# Crip2 Cysteine-rich protein 2 in Cricetulus griseus

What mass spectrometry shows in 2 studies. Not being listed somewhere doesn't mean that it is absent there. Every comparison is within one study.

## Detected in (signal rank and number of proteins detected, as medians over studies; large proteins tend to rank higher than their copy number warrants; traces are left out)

• CHO-K1 cells  rank 140 of 820 (2 studies, 120 to 160)

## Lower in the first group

• day 7 vs day 3 of fed-batch cultivation, in CHO-K1 cells from 2 L bioreactor fed-batch cultivations: 1.6x (n=3)

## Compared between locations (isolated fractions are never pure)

• small extracellular vesicles vs soluble host cell protein, late death phase, in Cricetulus griseus CHO-K1 cells: quantified only in EV late death (n=2)